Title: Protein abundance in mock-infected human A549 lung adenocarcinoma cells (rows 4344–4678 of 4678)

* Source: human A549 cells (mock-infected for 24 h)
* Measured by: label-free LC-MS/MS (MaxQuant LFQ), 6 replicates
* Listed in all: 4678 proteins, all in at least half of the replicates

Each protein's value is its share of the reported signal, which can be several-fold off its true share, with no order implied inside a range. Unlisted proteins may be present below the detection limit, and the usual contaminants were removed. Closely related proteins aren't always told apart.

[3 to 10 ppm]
symbol	protein_id	name
ABHD6	Q9BV23	Monoacylglycerol lipase ABHD6
ACAP2	Q15057	Arf-GAP with coiled-coil, ANK repeat and PH domain-containing protein 2
ACSL1	P33121	Long-chain-fatty-acid--CoA ligase 1
ACSS1	Q9NUB1	Acetyl-coenzyme A synthetase 2-like, mitochondrial
AFTPH	Q6ULP2	Aftiphilin
AGO1	Q9UL18	Protein argonaute-1
AHR	P35869	Aryl hydrocarbon receptor
AKT3	Q9Y243	RAC-gamma serine/threonine-protein kinase
AP4B1	Q9Y6B7	AP-4 complex subunit beta-1
APC	P25054	Adenomatous polyposis coli protein
ARID4B	Q4LE39	AT-rich interactive domain-containing protein 4B
ARIH2	O95376	E3 ubiquitin-protein ligase ARIH2
ARL2BP	Q9Y2Y0	ADP-ribosylation factor-like protein 2-binding protein
ARL4C	P56559	ADP-ribosylation factor-like protein 4C
ATG12	O94817	Ubiquitin-like protein ATG12
ATM	Q13315	Serine-protein kinase ATM
ATP7A	Q04656	Copper-transporting ATPase 1
BABAM1	Q9NWV8	BRISC and BRCA1-A complex member 1
BLOC1S3	Q6QNY0	Biogenesis of lysosome-related organelles complex 1 subunit 3
BLTP3B	A0JNW5	Bridge-like lipid transfer protein family member 3B
BPGM	P07738	Bisphosphoglycerate mutase
BRD1	O95696	Bromodomain-containing protein 1
C3orf38	Q5JPI3	Uncharacterized protein C3orf38
CAAP1	Q9H8G2	Caspase activity and apoptosis inhibitor 1
CALB2	P22676	Calretinin
CAMSAP1	Q5T5Y3	Calmodulin-regulated spectrin-associated protein 1
CANT1	Q8WVQ1	Soluble calcium-activated nucleotidase 1
CASP2	P42575	Caspase-2
CDC37L1	Q7L3B6	Hsp90 co-chaperone Cdc37-like 1
CDCA5	Q96FF9	Sororin
CDKN1A	P38936	Cyclin-dependent kinase inhibitor 1
CDR2L	Q86X02	Cerebellar degeneration-related protein 2-like
CEP85	Q6P2H3	Centrosomal protein of 85 kDa
CHML	P26374	Rab proteins geranylgeranyltransferase component A 2
CHMP4A	Q9BY43	Charged multivesicular body protein 4a
CIZ1	Q9ULV3	Cip1-interacting zinc finger protein
CKMT1A	P12532	Creatine kinase U-type, mitochondrial
CLASRP	Q8N2M8	CLK4-associating serine/arginine rich protein
CLN6	Q9NWW5	Ceroid-lipofuscinosis neuronal protein 6
CPNE2	Q96FN4	Copine-2
CST3	P01034	Cystatin-C
DGCR8	Q8WYQ5	Microprocessor complex subunit DGCR8
DMAC2L	Q99766	ATP synthase subunit s, mitochondrial
DNAJB14	Q8TBM8	DnaJ homolog subfamily B member 14
DNAJC21	Q5F1R6	DnaJ homolog subfamily C member 21
EEF1AKMT4/EEF1AKMT4-ECE2	P0DPD7	EEF1A lysine methyltransferase 4
EFR3A	Q14156	Protein EFR3 homolog A
EHMT1	Q9H9B1	Histone-lysine N-methyltransferase EHMT1
EHMT2	Q96KQ7	Histone-lysine N-methyltransferase EHMT2
ELOVL7	A1L3X0	Very long chain fatty acid elongase 7
ENDOG	Q14249	Endonuclease G, mitochondrial
EOGT	Q5NDL2	EGF domain-specific O-linked N-acetylglucosamine transferase
EPB41L5	Q9HCM4	Band 4.1-like protein 5
ERI3	O43414	ERI1 exoribonuclease 3
EZH2	Q15910	Histone-lysine N-methyltransferase EZH2
FAM120C	Q9NX05	Constitutive coactivator of PPAR-gamma-like protein 2
FAM234A	Q9H0X4	Protein FAM234A
FARP1	Q9Y4F1	FERM, ARHGEF and pleckstrin domain-containing protein 1
FBXO11	Q86XK2	F-box only protein 11
FBXO7	Q9Y3I1	F-box only protein 7
FBXW11	Q9UKB1	F-box/WD repeat-containing protein 11
FRA10AC1	Q70Z53	Protein FRA10AC1
FRYL	O94915	Protein furry homolog-like
FTSJ1	Q9UET6	tRNA (cytidine(32)/guanosine(34)-2'-O)-methyltransferase
FZD2/FZD7	Q14332	Frizzled-2
GATD1	Q8NB37	Glutamine amidotransferase-like class 1 domain-containing protein 1
GGCX	P38435	Vitamin K-dependent gamma-carboxylase
GHDC	Q8N2G8	GH3 domain-containing protein
GNPDA2	Q8TDQ7	Glucosamine-6-phosphate deaminase 2
GPC6	Q9Y625	Glypican-6
GRB10	Q13322	Growth factor receptor-bound protein 10
GSKIP	Q9P0R6	GSK3B-interacting protein
HAUS2	Q9NVX0	HAUS augmin-like complex subunit 2
HAVCR1	Q96D42	Hepatitis A virus cellular receptor 1
HERC5	Q9UII4	E3 ISG15--protein ligase HERC5
HPS6	Q86YV9	BLOC-2 complex member HPS6
HSD17B7	P56937	3-keto-steroid reductase/17-beta-hydroxysteroid dehydrogenase 7
HSPB8	Q9UJY1	Heat shock protein beta-8
IBA57	Q5T440	Iron-sulfur cluster assembly factor IBA57, mitochondrial
ICE2	Q659A1	Little elongation complex subunit 2
IFT56	A0AVF1	Intraflagellar transport protein 56
IMPACT	Q9P2X3	Protein IMPACT
INCENP	Q9NQS7	Inner centromere protein
INTS6	Q9UL03	Integrator complex subunit 6
IQSEC1	Q6DN90	IQ motif and SEC7 domain-containing protein 1
ITFG1	Q8TB96	T-cell immunomodulatory protein
KCTD5	Q9NXV2	BTB/POZ domain-containing protein KCTD5
KHDC4	Q7Z7F0	KH homology domain-containing protein 4
KIF20B	Q96Q89	Kinesin-like protein KIF20B
KIF3C	O14782	Kinesin-like protein KIF3C
KLC4	Q9NSK0	Kinesin light chain 4
KYAT1	Q16773	Kynurenine--oxoglutarate transaminase 1
LRRC8D	Q7L1W4	Volume-regulated anion channel subunit LRRC8D
LSM14B	Q9BX40	Protein LSM14 homolog B
LSM5	Q9Y4Y9	U6 snRNA-associated Sm-like protein LSm5
MAFG	O15525	Transcription factor MafG
MAP2K7	O14733	Dual specificity mitogen-activated protein kinase kinase 7
MAPK8	P45983	Mitogen-activated protein kinase 8
MAX	P61244	Protein max
MB21D2	Q8IYB1	Nucleotidyltransferase MB21D2
MCL1	Q07820	Induced myeloid leukemia cell differentiation protein Mcl-1
MCUB	Q9NWR8	Calcium uniporter regulatory subunit MCUb, mitochondrial
MED10	Q9BTT4	Mediator of RNA polymerase II transcription subunit 10
MED11	Q9P086	Mediator of RNA polymerase II transcription subunit 11
MED24	O75448	Mediator of RNA polymerase II transcription subunit 24
MED25	Q71SY5	Mediator of RNA polymerase II transcription subunit 25
MED31	Q9Y3C7	Mediator of RNA polymerase II transcription subunit 31
MEF2D	Q14814	Myocyte-specific enhancer factor 2D
MFN1	Q8IWA4	Mitofusin-1
MGST2	Q99735	Microsomal glutathione S-transferase 2
MIDEAS	Q6PJG2	Mitotic deacetylase-associated SANT domain protein
MLST8	Q9BVC4	Target of rapamycin complex subunit LST8
MMTAG2	Q9BU76	Multiple myeloma tumor-associated protein 2
MORC3	Q14149	MORC family CW-type zinc finger protein 3
MTMR1	Q13613	Phosphatidylinositol-3-phosphate phosphatase MTMR1
MTMR10	Q9NXD2	Myotubularin-related protein 10
MVK	Q03426	Mevalonate kinase
MYADM	Q96S97	Myeloid-associated differentiation marker
MYO1C	O00159	Unconventional myosin-Ic
NAF1	Q96HR8	H/ACA ribonucleoprotein complex non-core subunit NAF1
NAXD	Q8IW45	ATP-dependent (S)-NAD(P)H-hydrate dehydratase
NCAPH2	Q6IBW4	Condensin-2 complex subunit H2
NCOA3	Q9Y6Q9	Nuclear receptor coactivator 3
NDUFAF5	Q5TEU4	Arginine-hydroxylase NDUFAF5, mitochondrial
NEO1	Q92859	Neogenin
NGLY1	Q96IV0	Peptide-N(4)-(N-acetyl-beta-glucosaminyl)asparagine amidase
NME7	Q9Y5B8	Nucleoside diphosphate kinase homolog 7
NRBF2	Q96F24	Nuclear receptor-binding factor 2
NUF2	Q9BZD4	Kinetochore protein Nuf2
OSBPL10	Q9BXB5	Oxysterol-binding protein-related protein 10
PARP12	Q9H0J9	Protein mono-ADP-ribosyltransferase PARP12
PATJ	Q8NI35	InaD-like protein
PDCD2	Q16342	Programmed cell death protein 2
PDCL	Q13371	Phosducin-like protein
PDXP	Q96GD0	Chronophin
PFKFB2	O60825	6-phosphofructo-2-kinase/fructose-2,6-bisphosphatase 2
PHC2	Q8IXK0	Polyhomeotic-like protein 2
PHF10	Q8WUB8	PHD finger protein 10
PHF23	Q9BUL5	PHD finger protein 23
PHLDA1	Q8WV24	Pleckstrin homology-like domain family A member 1
PHLDA3	Q9Y5J5	Pleckstrin homology-like domain family A member 3
PIP5K1A	Q99755	Phosphatidylinositol 4-phosphate 5-kinase type-1 alpha
POLR3D	P05423	DNA-directed RNA polymerase III subunit RPC4
POMK	Q9H5K3	Protein O-mannose kinase
PPP1R13L	Q8WUF5	RelA-associated inhibitor
PPP1R14A	Q96A00	Protein phosphatase 1 regulatory subunit 14A
PPP3CB	P16298	Serine/threonine-protein phosphatase 2B catalytic subunit beta isoform
PRMT7	Q9NVM4	Protein arginine N-methyltransferase 7
PROSER2	Q86WR7	Proline and serine-rich protein 2
PRUNE1	Q86TP1	Exopolyphosphatase PRUNE1
PTPMT1	Q8WUK0	Phosphatidylglycerophosphatase and protein-tyrosine phosphatase 1
PTPRK	Q15262	Receptor-type tyrosine-protein phosphatase kappa
PYCARD	Q9ULZ3	Apoptosis-associated speck-like protein containing a CARD
R3HDM1	Q15032	R3H domain-containing protein 1
RAB24	Q969Q5	Ras-related protein Rab-24
RABEPK	Q7Z6M1	Rab9 effector protein with kelch motifs
RAD18	Q9NS91	E3 ubiquitin-protein ligase RAD18
RAI1	Q7Z5J4	Retinoic acid-induced protein 1
RANBP6	O60518	Ran-binding protein 6
RBM15B	Q8NDT2	Putative RNA-binding protein 15B
RBM5	P52756	RNA-binding protein 5
RFX1	P22670	MHC class II regulatory factor RFX1
RILPL1	Q5EBL4	RILP-like protein 1
RIMOC1	A6NDU8	RAB7A-interacting MON1-CCZ1 complex subunit 1
RMND1	Q9NWS8	Required for meiotic nuclear division protein 1 homolog
RNF5	Q99942	E3 ubiquitin-protein ligase RNF5
RPS19BP1	Q86WX3	Active regulator of SIRT1
RRAGA/RRAGB	Q7L523	Ras-related GTP-binding protein A
RXRA	P19793	Retinoic acid receptor RXR-alpha
SCAMP4	Q969E2	Secretory carrier-associated membrane protein 4
SCFD2	Q8WU76	Sec1 family domain-containing protein 2
SELENON	Q9NZV5	Selenoprotein N
SENP1	Q9P0U3	Sentrin-specific protease 1
SIL1	Q9H173	Nucleotide exchange factor SIL1
SIRT1	Q96EB6	NAD-dependent protein deacetylase sirtuin-1
SLC25A19	Q9HC21	Mitochondrial thiamine pyrophosphate carrier
SLC30A5	Q8TAD4	Proton-coupled zinc antiporter SLC30A5
SLC38A10	Q9HBR0	Solute carrier family 38 member 10
SLC39A6	Q13433	Zinc transporter ZIP6
STAG1	Q8WVM7	Cohesin subunit SA-1
STAT2	P52630	Signal transducer and activator of transcription 2
STK11IP	Q8N1F8	Serine/threonine-protein kinase 11-interacting protein
STRA6	Q9BX79	Receptor for retinol uptake STRA6
STRIP1	Q5VSL9	Striatin-interacting protein 1
STX16	O14662	Syntaxin-16
TANC2	Q9HCD6	Protein TANC2
TCEAL4	Q96EI5	Transcription elongation factor A protein-like 4
TCEAL5/TCEAL3/TCEAL6	Q5H9L2	Transcription elongation factor A protein-like 5
TGFB1I1	O43294	Transforming growth factor beta-1-induced transcript 1 protein
THAP11	Q96EK4	THAP domain-containing protein 11
THEM4	Q5T1C6	Acyl-coenzyme A thioesterase THEM4
THNSL1	Q8IYQ7	Threonine synthase-like 1
THYN1	Q9P016	Thymocyte nuclear protein 1
TIMM10B	Q9Y5J6	Mitochondrial import inner membrane translocase subunit Tim10 B
TMED1	Q13445	Transmembrane emp24 domain-containing protein 1
TMEM87A	Q8NBN3	Transmembrane protein 87A
TMEM97	Q5BJF2	Sigma intracellular receptor 2
TNFAIP8	O95379	Tumor necrosis factor alpha-induced protein 8
TNFRSF10A	O00220	Tumor necrosis factor receptor superfamily member 10A
TOM1L2	Q6ZVM7	TOM1-like protein 2
TOP3A	Q13472	DNA topoisomerase 3-alpha
TPPP	O94811	Tubulin polymerization-promoting protein
TRAPPC6B	Q86SZ2	Trafficking protein particle complex subunit 6B
TRMT1	Q9NXH9	tRNA (guanine(26)-N(2))-dimethyltransferase
TSPYL5	Q86VY4	Testis-specific Y-encoded-like protein 5
TSR3	Q9UJK0	18S rRNA aminocarboxypropyltransferase
TTC19	Q6DKK2	Tetratricopeptide repeat protein 19, mitochondrial
TVP23B/TVP23C	Q9NYZ1	Golgi apparatus membrane protein TVP23 homolog B
TXN2	Q99757	Thioredoxin, mitochondrial
UBAC1	Q9BSL1	Ubiquitin-associated domain-containing protein 1
UBL7	Q96S82	Ubiquitin-like protein 7
UBR1	Q8IWV7	E3 ubiquitin-protein ligase UBR1
UBR2	Q8IWV8	E3 ubiquitin-protein ligase UBR2
UIMC1	Q96RL1	BRCA1-A complex subunit RAP80
UQCC6	Q69YU5	Ubiquinol-cytochrome c reductase complex assembly factor 6
USF2	Q15853	Upstream stimulatory factor 2
USP4	Q13107	Ubiquitin carboxyl-terminal hydrolase 4
USP40	Q9NVE5	Ubiquitin carboxyl-terminal hydrolase 40
VPS39	Q96JC1	Vam6/Vps39-like protein
WDR41	Q9HAD4	WD repeat-containing protein 41
WDR62	O43379	WD repeat-containing protein 62
WIPF1	O43516	WAS/WASL-interacting protein family member 1
XYLB	O75191	Xylulose kinase
ZBTB8OS	Q8IWT0	Protein archease
ZFTRAF1	P0DTL6	Zinc finger TRAF-type-containing protein 1
ZGPAT	Q8N5A5	Zinc finger CCCH-type with G patch domain-containing protein
ZNF217/ZNF516	O75362	Zinc finger protein 217
ZNF24	P17028	Zinc finger protein 24
ZNF280C	Q8ND82	Zinc finger protein 280C
ZNRD2	O60232	Protein ZNRD2

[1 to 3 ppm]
symbol	accession	description
ABHD16A	O95870	Phosphatidylserine lipase ABHD16A
AKAP10	O43572	A-kinase anchor protein 10, mitochondrial
ANAPC16	Q96DE5	Anaphase-promoting complex subunit 16
ARHGAP11A	Q6P4F7	Rho GTPase-activating protein 11A
ASB6	Q9NWX5	Ankyrin repeat and SOCS box protein 6
ASMTL	O95671	Probable bifunctional dTTP/UTP pyrophosphatase/methyltransferase protein
AUH	Q13825	Methylglutaconyl-CoA hydratase, mitochondrial
BICD1	Q96G01	Protein bicaudal D homolog 1
C1orf122	Q6ZSJ8	Uncharacterized protein C1orf122
C1orf52	Q8N6N3	UPF0690 protein C1orf52
CACUL1	Q86Y37	CDK2-associated and cullin domain-containing protein 1
CCDC90B	Q9GZT6	Coiled-coil domain-containing protein 90B, mitochondrial
CCNA2	P20248	Cyclin-A2
CD46	P15529	Membrane cofactor protein
CFAP36	Q96G28	Cilia- and flagella-associated protein 36
CHTF18	Q8WVB6	Chromosome transmission fidelity protein 18 homolog
DMTN	Q08495	Dematin
DNAAF2	Q9NVR5	Protein kintoun
DNLZ	Q5SXM8	DNL-type zinc finger protein
DTL	Q9NZJ0	Denticleless protein homolog
DVL2	O14641	Segment polarity protein dishevelled homolog DVL-2
EAPP	Q56P03	E2F-associated phosphoprotein
EIF4ENIF1	Q9NRA8	Eukaryotic translation initiation factor 4E transporter
FAM169A	Q9Y6X4	Soluble lamin-associated protein of 75 kDa
FAM210A	Q96ND0	Protein FAM210A
FAM89A	Q96GI7	Protein FAM89A
FARP2	O94887	FERM, ARHGEF and pleckstrin domain-containing protein 2
FBLN1	P23142	Fibulin-1
GDAP2	Q9NXN4	Ganglioside-induced differentiation-associated protein 2
GLMN	Q92990	Glomulin
GPAT4	Q86UL3	Glycerol-3-phosphate acyltransferase 4
GPRIN3	Q6ZVF9	G protein-regulated inducer of neurite outgrowth 3
GTF2H2C/GTF2H2	Q6P1K8	General transcription factor IIH subunit 2-like protein
HEMK2	Q9Y5N5	Methyltransferase HEMK2
HOXA5	P20719	Homeobox protein Hox-A5
IFRD2	Q12894	Interferon-related developmental regulator 2
INPP4A	Q96PE3	Inositol polyphosphate-4-phosphatase type I A
KIF16B	Q96L93	Kinesin-like protein KIF16B
KIF18B	Q86Y91	Kinesin-like protein KIF18B
LARP6	Q9BRS8	La-related protein 6
LONP2	Q86WA8	Lon protease homolog 2, peroxisomal
MADD	Q8WXG6	MAP kinase-activating death domain protein
MED20	Q9H944	Mediator of RNA polymerase II transcription subunit 20
MIF4GD	A9UHW6	MIF4G domain-containing protein
MT-ND4	P03905	NADH-ubiquinone oxidoreductase chain 4
MTMR9	Q96QG7	Myotubularin-related protein 9
MVB12A	Q96EY5	Multivesicular body subunit 12A
MYO9A	B2RTY4	Unconventional myosin-IXa
NAAA	Q02083	N-acylethanolamine-hydrolyzing acid amidase
NAV1	Q8NEY1	Neuron navigator 1
NCS1	P62166	Neuronal calcium sensor 1
NEMP1	O14524	Nuclear envelope integral membrane protein 1
NIPBL	Q6KC79	Nipped-B-like protein
PARP9	Q8IXQ6	Protein mono-ADP-ribosyltransferase PARP9
PAXBP1	Q9Y5B6	PAX3- and PAX7-binding protein 1
PCTP	Q9UKL6	Phosphatidylcholine transfer protein
PDLIM2	Q96JY6	PDZ and LIM domain protein 2
PDSS1	Q5T2R2	All trans-polyprenyl-diphosphate synthase PDSS1
PI4KB	Q9UBF8	Phosphatidylinositol 4-kinase beta
PLAU	P00749	Urokinase-type plasminogen activator
PNISR	Q8TF01	Arginine/serine-rich protein PNISR
POLE2	P56282	DNA polymerase epsilon subunit 2
POLR2M	P0CAP2	DNA-directed RNA polymerase II subunit GRINL1A
PPP2R2D	Q66LE6	Serine/threonine-protein phosphatase 2A 55 kDa regulatory subunit B delta isoform
PUS7L	Q9H0K6	Pseudouridylate synthase PUS7L
PXMP2	Q9NR77	Peroxisomal membrane protein 2
QRSL1	Q9H0R6	Glutamyl-tRNA(Gln) amidotransferase subunit A, mitochondrial
RBSN	Q9H1K0	Rabenosyn-5
RFT1	Q96AA3	Man(5)GlcNAc(2)-PP-dolichol translocation protein RFT1
RFX5	P48382	DNA-binding protein RFX5
RIN2	Q8WYP3	Ras and Rab interactor 2
RMI1	Q9H9A7	RecQ-mediated genome instability protein 1
RMI2	Q96E14	RecQ-mediated genome instability protein 2
RNF135	Q8IUD6	E3 ubiquitin-protein ligase RNF135
RNF25	Q96BH1	E3 ubiquitin-protein ligase RNF25
RP9	Q8TA86	Retinitis pigmentosa 9 protein
RPUSD3	Q6P087	Mitochondrial mRNA pseudouridine synthase RPUSD3
SDAD1	Q9NVU7	Protein SDA1 homolog
SH3BP4	Q9P0V3	SH3 domain-binding protein 4
SKA1	Q96BD8	SKA complex subunit 1
SLC1A4	P43007	Neutral amino acid transporter A
SLC44A1	Q8WWI5	Choline transporter-like protein 1
SLFN5	Q08AF3	Schlafen family member 5
SMIM20	Q8N5G0	Small integral membrane protein 20
SMOX	Q9NWM0	Spermine oxidase
SSR3	Q9UNL2	Translocon-associated protein subunit gamma
STK25	O00506	Serine/threonine-protein kinase 25
TAF2	Q6P1X5	Transcription initiation factor TFIID subunit 2
TEPSIN	Q96N21	AP-4 complex accessory subunit Tepsin
TPBG	Q13641	Trophoblast glycoprotein
TSC22D2	O75157	TSC22 domain family protein 2
UBAP1	Q9NZ09	Ubiquitin-associated protein 1
URGCP	Q8TCY9	Up-regulator of cell proliferation
USP32	Q8NFA0	Ubiquitin carboxyl-terminal hydrolase 32
VPS41	P49754	Vacuolar protein sorting-associated protein 41 homolog
WDR37	Q9Y2I8	WD repeat-containing protein 37
WDR91	A4D1P6	WD repeat-containing protein 91
ZBTB1	Q9Y2K1	Zinc finger and BTB domain-containing protein 1
ZMYM3	Q14202	Zinc finger MYM-type protein 3
ZMYND11	Q15326	Zinc finger MYND domain-containing protein 11
ZNF384/ZNF362	Q8TF68	Zinc finger protein 384
ZNHIT2	Q9UHR6	Zinc finger HIT domain-containing protein 2
ZNHIT6	Q9NWK9	Box C/D snoRNA protein 1

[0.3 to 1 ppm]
symbol	accession	protein
CIR1	Q86X95	Corepressor interacting with RBPJ 1
DROSHA	Q9NRR4	Ribonuclease 3